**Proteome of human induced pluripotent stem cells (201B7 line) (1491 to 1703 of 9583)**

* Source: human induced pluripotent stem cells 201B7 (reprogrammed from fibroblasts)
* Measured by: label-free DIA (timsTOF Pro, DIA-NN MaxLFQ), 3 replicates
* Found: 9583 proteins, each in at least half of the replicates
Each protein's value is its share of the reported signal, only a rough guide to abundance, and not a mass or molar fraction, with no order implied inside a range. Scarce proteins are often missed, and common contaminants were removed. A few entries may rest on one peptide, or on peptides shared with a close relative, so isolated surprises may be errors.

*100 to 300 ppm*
symbol,protein_id,protein_name
ABCF3,Q9NUQ8,ATP-binding cassette sub-family F member 3
ADO,Q96SZ5,2-aminoethanethiol dioxygenase
AIP,O00170,AH receptor-interacting protein
AKAP8,O43823,A-kinase anchor protein 8
ALDH6A1,Q02252,"Methylmalonate-semialdehyde/malonate-semialdehyde dehydrogenase [acylating], mitochondrial"
ANAPC7,Q9UJX3,Anaphase-promoting complex subunit 7
AP1M2,Q9Y6Q5,AP-1 complex subunit mu-2
APMAP,Q9HDC9,Adipocyte plasma membrane-associated protein
ARFGAP1,Q8N6T3,ADP-ribosylation factor GTPase-activating protein 1
ARID1A,O14497,AT-rich interactive domain-containing protein 1A
ARIH2,O95376,E3 ubiquitin-protein ligase ARIH2
ARL6IP5,O75915,PRA1 family protein 3
ATL2,Q8NHH9,Atlastin-2
ATXN7L3B,Q96GX2,Ataxin-7-like protein 3B
BCAM,P50895,Basal cell adhesion molecule
BEND3,Q5T5X7,BEN domain-containing protein 3
BLOC1S2,Q6QNY1,Biogenesis of lysosome-related organelles complex 1 subunit 2
BRD4,O60885,Bromodomain-containing protein 4
BRIX1,Q8TDN6,Ribosome biogenesis protein BRX1 homolog
C11orf54,Q9H0W9,Ester hydrolase C11orf54
CAPNS1,P04632,Calpain small subunit 1
CASK,O14936,Peripheral plasma membrane protein CASK
CBX2,Q14781,Chromobox protein homolog 2
CD276,Q5ZPR3,CD276 antigen
CDK2,P24941,Cyclin-dependent kinase 2
CENPV,Q7Z7K6,Centromere protein V
CHAF1B,Q13112,Chromatin assembly factor 1 subunit B
CHCHD3,Q9NX63,MICOS complex subunit MIC19
CHMP2A,O43633,Charged multivesicular body protein 2a
CHMP5,Q9NZZ3,Charged multivesicular body protein 5
CNP,P09543,"2',3'-cyclic-nucleotide 3'-phosphodiesterase"
COA4,Q9NYJ1,"Cytochrome c oxidase assembly factor 4 homolog, mitochondrial"
COL18A1,P39060,Collagen alpha-1(XVIII) chain
COPE,O14579,Coatomer subunit epsilon
COPS2,P61201,COP9 signalosome complex subunit 2
COPS7B,Q9H9Q2,COP9 signalosome complex subunit 7b
CPD,O75976,Carboxypeptidase D
CPNE3,O75131,Copine-3
CPSF3,Q9UKF6,Cleavage and polyadenylation specificity factor subunit 3
CTNNA2,P26232,Catenin alpha-2
CUL3,Q13618,Cullin-3
CUL4A,Q13619,Cullin-4A
CYB5R3,P00387,NADH-cytochrome b5 reductase 3
DCTN1,Q14203,Dynactin subunit 1
DENR,O43583,Density-regulated protein
DERA,Q9Y315,Deoxyribose-phosphate aldolase
DERL1,Q9BUN8,Derlin-1
DNAJC2,Q99543,DnaJ homolog subfamily C member 2
DNAJC9,Q8WXX5,DnaJ homolog subfamily C member 9
DOK3,Q7L591,Docking protein 3
DTYMK,P23919,Thymidylate kinase
DYNLT1,P63172,Dynein light chain Tctex-type 1
ELP3,Q9H9T3,Elongator complex protein 3
EPB41,P11171,Protein 4.1
EXOSC6,Q5RKV6,Exosome complex component MTR3
EXOSC8,Q96B26,Exosome complex component RRP43
EXOSC9,Q06265,Exosome complex component RRP45
FAF2,Q96CS3,FAS-associated factor 2
FAM3C,Q92520,Protein FAM3C
FBXO2,Q9UK22,F-box only protein 2
FH,P07954,"Fumarate hydratase, mitochondrial"
FHL1,Q13642,Four and a half LIM domains protein 1
FKBP5,Q13451,Peptidyl-prolyl cis-trans isomerase FKBP5
FTSJ3,Q8IY81,pre-rRNA 2'-O-ribose RNA methyltransferase FTSJ3
GALNT7,Q86SF2,N-acetylgalactosaminyltransferase 7
GAPVD1,Q14C86,GTPase-activating protein and VPS9 domain-containing protein 1
GCDH,Q92947,"Glutaryl-CoA dehydrogenase, mitochondrial"
GJA1,P17302,Gap junction alpha-1 protein
GMDS,O60547,"GDP-mannose 4,6 dehydratase"
GNL1,P36915,Guanine nucleotide-binding protein-like 1
GORASP2,Q9H8Y8,Golgi reassembly-stacking protein 2
GOSR1,O95249,Golgi SNAP receptor complex member 1
GPD2,P43304,"Glycerol-3-phosphate dehydrogenase, mitochondrial"
GPX8,Q8TED1,Probable glutathione peroxidase 8
GRB2,P62993,Growth factor receptor-bound protein 2
GTF2A1,P52655,Transcription initiation factor IIA subunit 1
GTF2E1,P29083,General transcription factor IIE subunit 1
H1-0,P07305,Histone H1.0
HINT1,P49773,Adenosine 5'-monophosphoramidase HINT1
HTATSF1,O43719,17S U2 SnRNP complex component HTATSF1
IMP4,Q96G21,U3 small nucleolar ribonucleoprotein protein IMP4
INCENP,Q9NQS7,Inner centromere protein
ISOC2,Q96AB3,Isochorismatase domain-containing protein 2
IVD,P26440,"Isovaleryl-CoA dehydrogenase, mitochondrial"
JPT2,Q9H910,Jupiter microtubule associated homolog 2
KLHL7,Q8IXQ5,Kelch-like protein 7
LAMTOR3,Q9UHA4,Ragulator complex protein LAMTOR3
LANCL1,O43813,Glutathione S-transferase LANCL1
LSG1,Q9H089,Large subunit GTPase 1 homolog
LSM14B,Q9BX40,Protein LSM14 homolog B
MAN2A1,Q16706,Alpha-mannosidase 2
MCCC2,Q9HCC0,"Methylcrotonoyl-CoA carboxylase beta chain, mitochondrial"
MIX23,Q4VC31,Protein MIX23
MMUT,P22033,"Methylmalonyl-CoA mutase, mitochondrial"
MORC2,Q9Y6X9,ATPase MORC2
MRE11,P49959,Double-strand break repair protein MRE11
MRPL19,P49406,Large ribosomal subunit protein bL19m
MRPL37,Q9BZE1,Large ribosomal subunit protein mL37
MRPL49,Q13405,Large ribosomal subunit protein mL49
MRPL58,Q14197,Large ribosomal subunit protein mL62
MRPS23,Q9Y3D9,Small ribosomal subunit protein mS23
MRPS28,Q9Y2Q9,Small ribosomal subunit protein bS1m
MT-ATP8,P03928,ATP synthase F(0) complex subunit 8
MTPN,P58546,Myotrophin
MTX2,O75431,Metaxin-2
NAA25,Q14CX7,"N-alpha-acetyltransferase 25, NatB auxiliary subunit"
NCBP1,Q09161,Nuclear cap-binding protein subunit 1
NCBP2,P52298,Nuclear cap-binding protein subunit 2
NCLN,Q969V3,BOS complex subunit NCLN
NDUFA6,P56556,NADH dehydrogenase [ubiquinone] 1 alpha subcomplex subunit 6
NELFA,Q9H3P2,Negative elongation factor A
NIF3L1,Q9GZT8,NIF3-like protein 1
NME4,O00746,"Nucleoside diphosphate kinase, mitochondrial"
NOLC1,Q14978,Nucleolar and coiled-body phosphoprotein 1
NSA2,O95478,Ribosome biogenesis protein NSA2 homolog
NSF,P46459,Vesicle-fusing ATPase
NT5DC1,Q5TFE4,5'-nucleotidase domain-containing protein 1
NUP98,P52948,Nuclear pore complex protein Nup98-Nup96
OPA1,O60313,"Dynamin-like GTPase OPA1, mitochondrial"
OXCT1,P55809,"Succinyl-CoA:3-ketoacid coenzyme A transferase 1, mitochondrial"
PAK4,O96013,Serine/threonine-protein kinase PAK 4
PAPOLA,P51003,Poly(A) polymerase alpha
PBRM1,Q86U86,Protein polybromo-1
PDGFD,Q9GZP0,Platelet-derived growth factor D
PFN2,P35080,Profilin-2
PLRG1,O43660,Pleiotropic regulator 1
PLTP,P55058,Phospholipid transfer protein
PMPCA,Q10713,Mitochondrial-processing peptidase subunit alpha
POGZ,Q7Z3K3,Pogo transposable element with ZNF domain
POLD3,Q15054,DNA polymerase delta subunit 3
POLR2B,P30876,DNA-directed RNA polymerase II subunit RPB2
POLR2F,P61218,"DNA-directed RNA polymerases I, II, and III subunit RPABC2"
POLR2K,P53803,"DNA-directed RNA polymerases I, II, and III subunit RPABC4"
PPIF,P30405,"Peptidyl-prolyl cis-trans isomerase F, mitochondrial"
PPIL1,Q9Y3C6,Peptidyl-prolyl cis-trans isomerase-like 1
PPIL4,Q8WUA2,Peptidyl-prolyl cis-trans isomerase-like 4
PPM1B,O75688,Protein phosphatase 1B
PPP2R2A,P63151,Serine/threonine-protein phosphatase 2A 55 kDa regulatory subunit B alpha isoform
PPP2R5D,Q14738,Serine/threonine-protein phosphatase 2A 56 kDa regulatory subunit delta isoform
PPP6R3,Q5H9R7,Serine/threonine-protein phosphatase 6 regulatory subunit 3
PSMD5,Q16401,26S proteasome non-ATPase regulatory subunit 5
PSPH,P78330,Phosphoserine phosphatase
PTK7,Q13308,Inactive tyrosine-protein kinase 7
PTRHD1,Q6GMV3,Putative peptidyl-tRNA hydrolase PTRHD1
PUM3,Q15397,Pumilio homolog 3
QPRT,Q15274,Nicotinate-nucleotide pyrophosphorylase [carboxylating]
QTRT1,Q9BXR0,Queuine tRNA-ribosyltransferase catalytic subunit 1
RAB3GAP2,Q9H2M9,Rab3 GTPase-activating protein non-catalytic subunit
RALA,P11233,Ras-related protein Ral-A
RBBP6,Q7Z6E9,E3 ubiquitin-protein ligase RBBP6
RBM17,Q96I25,Splicing factor 45
RBM33,Q96EV2,RNA-binding protein 33
RBM42,Q9BTD8,RNA-binding protein 42
REEP5,Q00765,Receptor expression-enhancing protein 5
RHEB,Q15382,GTP-binding protein Rheb
RIDA,P52758,2-iminobutanoate/2-iminopropanoate deaminase
RPP30,P78346,Ribonuclease P protein subunit p30
RSF1,Q96T23,Remodeling and spacing factor 1
SARS2,Q9NP81,"Serine--tRNA ligase, mitochondrial"
SART1,O43290,U4/U6.U5 tri-snRNP-associated protein 1
SEC23A,Q15436,Protein transport protein Sec23A
SEC24A,O95486,Protein transport protein Sec24A
SELENBP1,Q13228,Methanethiol oxidase
SFRP1,Q8N474,Secreted frizzled-related protein 1
SHPK,Q9UHJ6,Sedoheptulokinase
SMAD4,Q13485,Mothers against decapentaplegic homolog 4
SMN1,Q16637,Survival motor neuron protein
SNAP23,O00161,Synaptosomal-associated protein 23
SNRPB2,P08579,U2 small nuclear ribonucleoprotein B''
SNX27,Q96L92,Sorting nexin-27
SNX3,O60493,Sorting nexin-3
SPINT1,O43278,Kunitz-type protease inhibitor 1
SQLE,Q14534,Squalene monooxygenase
SRRM1,Q8IYB3,Serine/arginine repetitive matrix protein 1
SSU72,Q9NP77,RNA polymerase II subunit A C-terminal domain phosphatase SSU72
SUCLG1,P53597,"Succinate--CoA ligase [ADP/GDP-forming] subunit alpha, mitochondrial"
SUMO2,P61956,Small ubiquitin-related modifier 2
TBC1D15,Q8TC07,TBC1 domain family member 15
TBL1XR1,Q9BZK7,F-box-like/WD repeat-containing protein TBL1XR1
TFG,Q92734,Protein TFG
TIMELESS,Q9UNS1,Protein timeless homolog
TIMM10,P62072,Mitochondrial import inner membrane translocase subunit Tim10
TKFC,Q3LXA3,Triokinase/FMN cyclase
TMEM70,Q9BUB7,"Transmembrane protein 70, mitochondrial"
TMSB10,P63313,Thymosin beta-10
TOMM70,O94826,Mitochondrial import receptor subunit TOM70
TPMT,P51580,Thiopurine S-methyltransferase
TRAPPC3,O43617,Trafficking protein particle complex subunit 3
TRIM24,O15164,Transcription intermediary factor 1-alpha
TRIP6,Q15654,Thyroid receptor-interacting protein 6
TRMT1,Q9NXH9,tRNA (guanine(26)-N(2))-dimethyltransferase
TRMT61A,Q96FX7,tRNA (adenine(58)-N(1))-methyltransferase catalytic subunit TRMT61A
TTC27,Q6P3X3,Tetratricopeptide repeat protein 27
TUBG1,P23258,Tubulin gamma-1 chain
UBE2S,Q16763,Ubiquitin-conjugating enzyme E2 S
UBE3A,Q05086,Ubiquitin-protein ligase E3A
UBXN1,Q04323,UBX domain-containing protein 1
UQCRB,P14927,Cytochrome b-c1 complex subunit 7
UQCRQ,O14949,Cytochrome b-c1 complex subunit 8
USP19,O94966,Ubiquitin carboxyl-terminal hydrolase 19
USP28,Q96RU2,Ubiquitin carboxyl-terminal hydrolase 28
UTP14A,Q9BVJ6,U3 small nucleolar RNA-associated protein 14 homolog A
UTP15,Q8TED0,U3 small nucleolar RNA-associated protein 15 homolog
UTP4,Q969X6,U3 small nucleolar RNA-associated protein 4 homolog
VPS51,Q9UID3,Vacuolar protein sorting-associated protein 51 homolog
WDHD1,O75717,WD repeat and HMG-box DNA-binding protein 1
WDR12,Q9GZL7,Ribosome biogenesis protein WDR12
WDR3,Q9UNX4,WD repeat-containing protein 3
WDR5,P61964,WD repeat-containing protein 5
WDR82,Q6UXN9,WD repeat-containing protein 82
XRCC1,P18887,DNA repair protein XRCC1
ZC3H4,Q9UPT8,Zinc finger CCCH domain-containing protein 4
ZMYM2,Q9UBW7,Zinc finger MYM-type protein 2